## Spn88Eb (CG6687 protein), Drosophila melanogaster

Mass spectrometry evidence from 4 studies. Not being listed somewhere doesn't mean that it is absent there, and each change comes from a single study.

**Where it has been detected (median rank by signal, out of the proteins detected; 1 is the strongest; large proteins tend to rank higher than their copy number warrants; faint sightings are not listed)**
- prepupa | no. 3800 of 6900 (1 study)

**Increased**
- salm knockdown vs wild type [indirect flight muscles of adult Drosophila melanogaster]: 2.7x (n=2)

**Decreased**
- heterozygous tim14 mutation vs mtDNA mutator alone [whole third instar Drosophila melanogaster larvae]: 1.8x (n=4)

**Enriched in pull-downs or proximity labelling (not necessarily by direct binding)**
- Golgi Mgat2-TurboID vs cytosolic V5-TurboID [biotinylated proteins pulled down from larval hemolymph of Drosophila melanogaster expressing a biotin ligase in the fat body]: 11x (n=3)
- Golgi Mgat2-TurboID vs lacZ control without TurboID [biotinylated proteins pulled down from larval hemolymph of Drosophila melanogaster expressing a biotin ligase in the fat body]: 7.7x (n=3)